**Mtdh Protein LYRIC, Mus musculus (entries 1 to 238 of 477)**

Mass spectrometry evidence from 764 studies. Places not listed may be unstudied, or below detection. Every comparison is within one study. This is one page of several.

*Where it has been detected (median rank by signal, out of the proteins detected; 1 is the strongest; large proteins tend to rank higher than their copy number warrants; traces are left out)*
forebrain excitatory neurons	no. 99 of 4700 (1 study)
KP-1 cells	no. 110 of 3600 (1 study)
colon epithelium (Mus musculus with Citrobacter rodentium)	no. 190 of 6300 (1 study)
KPK cells	no. 190 of 3700 (1 study)
MEF cells	no. 280 of 5100 (1 study)
BMA3.1A7 cells	no. 310 of 5500 (1 study)
ML-1 cells	no. 360 of 7000 (1 study)
nucleus pulposus	no. 300 of 4300 (1 study)
B16-F10 cells	no. 410 of 7400 (1 study)
mast cells	no. 440 of 6600 (1 study)
embryo head	no. 530 of 7400 (1 study)
forebrain	no. 540 of 7600 (1 study)
J774A.1 cells	no. 490 of 5900 (1 study)
inhibitory forebrain neurons	no. 390 of 3800 (1 study)
microglia	no. 490 of 5600 (10 studies, middle half 360 to 630)
intestinal epithelial cells	no. 590 of 7300 (1 study)
tenocytes	no. 560 of 6200 (1 study)
BV-2 cells	no. 560 of 6000 (5 studies, 520 to 750)
E0771 cells	no. 560 of 6000 (1 study)
RAW264.7 cells	no. 500 of 4900 (5 studies, 320 to 560)
intestinal crypts	no. 460 of 3800 (2 studies, 440 to 480)
pancreatic cancer organoids	no. 530 of 5100 (1 study)
immortalized bone marrow-derived macrophages	no. 500 of 4400 (5 studies, 470 to 2700)
B16 cells	no. 560 of 5600 (1 study)
IMG microglial cells	no. 680 of 7700 (2 studies, 540 to 820)
MH22a cells	no. 640 of 6300 (1 study)
cultured microglia	no. 680 of 7000 (1 study)
immortalized macrophages	no. 480 of 3400 (2 studies, 170 to 800)
spinal cord stem cell cultures	no. 580 of 4900 (1 study)
cardiac endothelial cells	no. 380 of 2100 (1 study)
LLC cells	no. 620 of 5500 (1 study)
cortical GFP-negative cells	no. 520 of 3900 (2 studies, 470 to 580)
macrophages	no. 620 of 5500 (2 studies, 530 to 710)
kidney glomerulus	no. 800 of 8800 (1 study)
lineage-negative bone marrow cells	no. 540 of 4000 (1 study)
hematopoietic progenitor cells	no. 700 of 6600 (1 study)
cancer-associated fibroblasts	no. 650 of 5500 (1 study)
hippocampal neurons	no. 760 of 7300 (2 studies, 730 to 790)
hepatoma cells	no. 840 of 8600 (1 study)
glomeruli	no. 910 of 9700 (1 study)
lymph node T cells	no. 780 of 7000 (1 study)
hepatocytes	no. 590 of 3900 (5 studies, 130 to 870)
spleen B cells	no. 730 of 5900 (2 studies, 620 to 830)
leukemia stem cells	no. 740 of 6100 (2 studies, 580 to 900)
CGR8 cells	no. 740 of 6000 (1 study)
diaphragm	no. 770 of 6100 (1 study)
granulosa cells	no. 560 of 3200 (1 study)
fibroblasts	no. 790 of 6400 (2 studies, 690 to 890)
primary hepatocytes	no. 700 of 4900 (2 studies, 370 to 1000)
B cells	no. 770 of 6000 (3 studies, 250 to 840)
dorsal root ganglion	no. 880 of 7900 (3 studies, 540 to 1100)
peritoneal macrophages	no. 830 of 6800 (1 study)
muscle stem cells	no. 780 of 5900 (2 studies, 630 to 930)
glomerular endothelial cells	no. 650 of 4000 (1 study)
spinal cord macrophages	no. 940 of 8400 (1 study)
pancreatic cancer cells	no. 870 of 7100 (1 study)
brain endothelial cells	no. 680 of 4300 (5 studies, 270 to 940)
blood progenitor cells	no. 950 of 8300 (1 study)
pluripotent stem cells	no. 870 of 7000 (1 study)
kidney abscess (Mus musculus with Staphylococcus aureus)	no. 480 of 2100 (1 study)
osteoclasts	no. 620 of 3400 (1 study)
Paneth cells (Mus musculus with Salmonella enterica)	no. 720 of 4600 (1 study)
pulmonary artery smooth muscle cells	no. 510 of 2200 (1 study)
hippocampal CA pyramidal cell layer	no. 670 of 3800 (1 study)
liver-recruited macrophages	no. 750 of 4600 (1 study)
MutuDC cells	no. 880 of 6400 (1 study)
fetal liver HSPCs	no. 690 of 3800 (1 study)
cortical neurons (Mus musculus with West Nile virus)	no. 790 of 4800 (1 study)
cultured hippocampal neurons	no. 760 of 4400 (1 study)
lung adenocarcinoma cells	no. 850 of 5500 (1 study)
Th17 cells	no. 770 of 4600 (2 studies, 470 to 1100)
Hoxb8-derived macrophages	no. 820 of 5100 (2 studies, 680 to 960)
colon epithelial cells	no. 790 of 4700 (5 studies, 330 to 1100)
kidney tubules	no. 890 of 6100 (2 studies, 880 to 910)
podocytes	no. 850 of 5500 (2 studies, 790 to 900)
Paneth cells	no. 790 of 4600 (1 study)
CLU177 cells	no. 750 of 4100 (1 study)
intestinal crypt (Paneth cell-enriched)	no. 370 of 1000 (1 study)
orthotopic ovarian tumor	no. 360 of 930 (1 study)
liver sinusoidal endothelial cells	no. 940 of 6500 (1 study)
large intestine	no. 1000 of 7300 (1 study)
pancreas	no. 980 of 7000 (3 studies, 720 to 1000)
mesangial cells	no. 700 of 3500 (1 study)
tendon	no. 660 of 3000 (2 studies, 600 to 720)
cornea	no. 410 of 1100 (1 study)
activated B cells	no. 1100 of 7800 (2 studies, 600 to 1600)
AML cells	no. 930 of 5600 (1 study)
marginal zone B cells	no. 870 of 4900 (1 study)
splenic marginal zone B cells	no. 880 of 4900 (1 study)
thalamus	no. 1200 of 8800 (1 study)
dentate gyrus granule cell layer	no. 770 of 3700 (1 study)
spinal cord neural stem cells	no. 930 of 5400 (1 study)
PMJ2-R cells	no. 250 of 370 (1 study)
cortical neurons	no. 930 of 5200 (8 studies, middle half 780 to 1100)
embryonic fibroblasts	no. 900 of 4800 (26 studies, middle half 660 to 1200)
dorsal root ganglion macrophages	no. 560 of 1900 (1 study)
superior mesenteric artery	no. 650 of 2400 (1 study)
lung tumor-derived cells	no. 560 of 1800 (1 study)
NIH-3T3 cells	no. 940 of 4900 (7 studies, 490 to 1100)
Ba/F3 cells	no. 940 of 4900 (3 studies, 730 to 1500)
thoracic aorta	no. 1200 of 7900 (1 study)
alveolar type 2 cells	no. 830 of 3700 (1 study)
lung fibroblasts	no. 1100 of 7100 (1 study)
pre-B cells	no. 750 of 3100 (1 study)
pancreatic islets	no. 1100 of 5900 (5 studies, 700 to 1600)
circle of Willis	no. 870 of 4000 (1 study)
cytotoxic T cells	no. 1100 of 6600 (5 studies, 910 to 1300)
splenic red pulp macrophages	no. 1100 of 6400 (1 study)
MC3T3 cells	no. 310 of 480 (1 study)
natural killer cells	no. 950 of 4600 (2 studies, 940 to 960)
naive CD8+ T cells	no. 970 of 4700 (2 studies, 830 to 1100)
cerebral microvessels	no. 680 of 2300 (1 study)
bone marrow-derived macrophages	no. 1000 of 5100 (11 studies, middle half 750 to 1200)
gonadal white adipocytes	no. 1200 of 7600 (1 study)
RAW264.7 cells (Mus musculus with Streptococcus suis)	no. 750 of 2800 (1 study)
CD8+ T cells	no. 1200 of 6500 (14 studies, middle half 840 to 1200)
spleen	no. 1100 of 6300 (12 studies, middle half 850 to 1300)
kidney cortex	no. 600 of 1800 (1 study)
bone marrow monocytes	no. 920 of 4100 (1 study)
Pfa1 cells	no. 920 of 4100 (1 study)
small intestine epithelium	no. 940 of 4200 (2 studies, 640 to 1200)
Hoxb8 progenitor cells	no. 1000 of 4800 (1 study)
neural stem cells	no. 920 of 4000 (3 studies, 910 to 1400)
ovary	no. 1200 of 6900 (2 studies, 800 to 1600)
primary neurons	no. 1400 of 9200 (1 study)
gonadal adipose tissue	no. 1200 of 6400 (1 study)
Th2 cells	no. 1200 of 7200 (2 studies, 1100 to 1400)
NSC-34 cells	no. 1200 of 6300 (1 study)
peritoneal exudate cells	no. 1000 of 4700 (1 study)
glomerulus	no. 1100 of 5100 (4 studies, 570 to 1900)
gastric epithelial cells	no. 990 of 4400 (1 study)
intestinal organoids	no. 1000 of 4600 (3 studies, 660 to 1500)
C2C12 myotubes	no. 910 of 3700 (4 studies, 400 to 1300)
MPC3 cells	no. 760 of 2500 (1 study)
γδT17 cells	no. 1200 of 6100 (1 study)
thymus	no. 1400 of 7800 (3 studies, 830 to 1400)
muscle satellite cells	no. 800 of 2700 (1 study)
C2C12 cells	no. 1200 of 6100 (2 studies, 710 to 1700)
liver	no. 1100 of 4800 (90 studies, middle half 780 to 1300)
cardiac outflow tract	no. 1200 of 6200 (1 study)
Hoxb8-FL cells	no. 800 of 2600 (1 study)
Neuro-2a cells	no. 1200 of 5200 (4 studies, 520 to 4200)
EpH4 cells	no. 680 of 1800 (1 study)
intestinal smooth muscle	no. 500 of 960 (1 study)
embryonic stem cells	no. 1100 of 5000 (25 studies, middle half 950 to 1400)
mammary xenograft tumor (Homo sapiens with Mus musculus)	no. 1400 of 8100 (1 study)
bone marrow-derived dendritic cells	no. 860 of 2900 (2 studies)
bone marrow	no. 1300 of 6200 (3 studies, 1300 to 2200)
LM3 cells	no. 1200 of 5800 (1 study)
mIMCD-3 cells	no. 1100 of 5100 (2 studies, 830 to 1500)
embryonic cerebral cortex	no. 1300 of 6200 (2 studies, 1200 to 1300)
alveolar macrophages	no. 1000 of 4000 (1 study)
adipose tissue	no. 1300 of 6500 (1 study)
blood basophils	no. 1000 of 3700 (1 study)
lymph node fibroblastic reticular cells	no. 870 of 2800 (1 study)
skeletal muscle	no. 1000 of 3600 (13 studies, middle half 940 to 1200)
lung	no. 1200 of 5000 (21 studies, middle half 780 to 1300)
liver endothelial cells	no. 1100 of 4100 (1 study)
NCU10K cells	no. 1000 of 3600 (1 study)
RIL-175 cells	no. 740 of 1900 (1 study)
MIN6 cells	no. 1300 of 5600 (2 studies, 640 to 1900)
intestinal villus	no. 550 of 1000 (1 study)
small cell lung cancer cells	no. 1300 of 5700 (1 study)
mixed forebrain culture	no. 1000 of 3300 (1 study)
astrocytes	no. 1400 of 6800 (2 studies, 1000 to 1800)
proximal colon	no. 1300 of 5900 (1 study)
anterior presomitic mesoderm	no. 1500 of 7500 (1 study)
bone marrow-derived macrophages (Mus musculus with Mycobacterium avium)	no. 810 of 2100 (1 study)
bEnd.3 cells	no. 1300 of 5300 (2 studies, 1200 to 1400)
paw skin	no. 1500 of 6900 (2 studies, 1400 to 1500)
intestine	no. 1400 of 6000 (4 studies, 950 to 2300)
T cells	no. 1400 of 6100 (3 studies, 930 to 2500)
hematopoietic stem cells	no. 700 of 1500 (3 studies, 470 to 940)
posterior presomitic mesoderm	no. 1500 of 7400 (1 study)
tibialis anterior muscle	no. 800 of 2000 (3 studies, 700 to 1000)
left atrium	no. 1300 of 5300 (2 studies, 870 to 1700)
neuroblastoma tumor	no. 1600 of 8200 (2 studies, 1200 to 2100)
soleus muscle	no. 1300 of 4800 (5 studies, 560 to 2900)
dentate gyrus	no. 1100 of 3800 (2 studies, 970 to 1300)
renal proximal tubule cells	no. 820 of 2000 (1 study)
peritoneal mast cells	no. 1300 of 4700 (1 study)
trachea	no. 660 of 1300 (1 study)
induced regulatory T cells	no. 1100 of 3800 (1 study)
preMegE bone marrow progenitors	no. 1200 of 4200 (1 study)
stomach	no. 1600 of 7700 (3 studies, 1000 to 1700)
calvarial osteoblasts	no. 1300 of 4800 (1 study)
Y1 cells	no. 1100 of 3400 (1 study)
ileum	no. 1200 of 3800 (2 studies, 890 to 1500)
activated splenocytes	no. 1400 of 5000 (1 study)
lung tumor	no. 1300 of 5000 (2 studies, 1300 to 1400)
colon absorptive progenitor cells	no. 770 of 1600 (1 study)
neural retina	no. 1500 of 6200 (2 studies, 1300 to 1700)
Hepa 1-6 cells	no. 1500 of 6100 (2 studies, 1300 to 1700)
small intestine	no. 1500 of 6000 (2 studies, 860 to 2100)
activated CD4+ T cells	no. 1300 of 4600 (2 studies, 1100 to 1500)
T-cell blasts	no. 1200 of 4100 (1 study)
cortical thymic epithelial cells	no. 1000 of 2900 (1 study)
cortical astrocytes	no. 1200 of 3900 (2 studies, 800 to 1600)
right atrium	no. 1400 of 5500 (2 studies, 960 to 1900)
somites	no. 1700 of 7500 (1 study)
TtT/GF cells	no. 860 of 2000 (1 study)
distal colon	no. 1500 of 6000 (1 study)
pericytes	no. 1400 of 5000 (1 study)
brain	no. 1400 of 5200 (40 studies, middle half 1200 to 1800)
prefrontal cortex	no. 1500 of 5600 (4 studies, 1100 to 1900)
lacrimal gland	no. 760 of 1500 (1 study)
bone marrow-derived dendritic cells (Mus musculus with Murine coronavirus)	no. 1000 of 2600 (1 study)
AML12 cells	no. 1300 of 4100 (3 studies, 890 to 1400)
head	no. 1500 of 5800 (1 study)
submandibular gland	no. 1200 of 3900 (1 study)
colon secretory progenitor cells	no. 680 of 1100 (1 study)
cerebellum	no. 1400 of 4500 (10 studies, middle half 1000 to 1500)
pelvis	no. 1600 of 6100 (1 study)
muscle-tendon junction	no. 1200 of 3400 (1 study)
bone marrow pro/pre-B cells	no. 1300 of 4200 (1 study)
aorta	no. 1400 of 4400 (3 studies, 1200 to 1500)
retina	no. 1400 of 4400 (13 studies, middle half 790 to 1500)
femur	no. 1600 of 6200 (1 study)
preCFU-E bone marrow progenitors	no. 1400 of 4400 (1 study)
primary myoblasts	no. 1500 of 5000 (2 studies, 600 to 2400)
right ventricle	no. 1500 of 4900 (3 studies, 1300 to 2100)
cerebral cortex	no. 1400 of 4500 (15 studies, middle half 1200 to 1900)
GT1-7 cells	no. 1300 of 3700 (1 study)
muscle	no. 1300 of 3500 (2 studies, 1200 to 1300)
visceral adipose tissue	no. 1700 of 6300 (2 studies, 1300 to 2100)
skin fibroblasts	no. 1600 of 5400 (1 study)
colon crypt stem cells	no. 850 of 1600 (1 study)
CD4+ T cells	no. 1800 of 7100 (7 studies, 1300 to 2600)
forearm bone	no. 1700 of 6400 (1 study)
Hoxb8-derived neutrophils	no. 1400 of 3900 (1 study)
triceps brachii muscle	no. 970 of 2000 (1 study)
abscess interface (Mus musculus with Staphylococcus aureus)	no. 1000 of 2200 (1 study)
cecum	no. 1400 of 4200 (1 study)
epididymal white adipose tissue	no. 1600 of 5500 (4 studies, 1400 to 2300)
subcutaneous white adipose tissue	no. 1700 of 6100 (3 studies, 1200 to 2500)
aortic arch	no. 980 of 1900 (2 studies, 950 to 1000)
bone marrow inflammatory monocytes	no. 1800 of 6700 (1 study)
left ventricle	no. 1600 of 4900 (4 studies, 1400 to 1800)